VIT_03s0038g02760 – Vacuolar proton pump subunit B in Vitis vinifera [D7U516]

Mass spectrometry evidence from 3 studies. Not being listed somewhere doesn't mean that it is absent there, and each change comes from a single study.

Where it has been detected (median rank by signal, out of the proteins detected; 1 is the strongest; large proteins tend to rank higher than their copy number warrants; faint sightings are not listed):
leaf petiole (Vitis vinifera with Grapevine red blotch virus) [#57 of 4000 (1 study)]
leaf petiole [#73 of 3900 (1 study)]
berry mesocarp [#90 of 1400 (1 study)]
berry skin [#79 of 1000 (1 study)]
berry skin (Vitis vinifera with Vitis labrusca) [#110 of 820 (1 study)]
berry skin (Vitis vinifera with Vitis berlandieri with Vitis riparia) [#130 of 1000 (1 study)]
young leaf (Vitis vinifera with Grapevine red blotch virus) [#220 of 2400 (1 study)]
young leaf [#230 of 2400 (1 study)]
leaf (Vitis vinifera with Grapevine red blotch virus) [#260 of 3000 (1 study)]
leaf [#290 of 2900 (1 study)]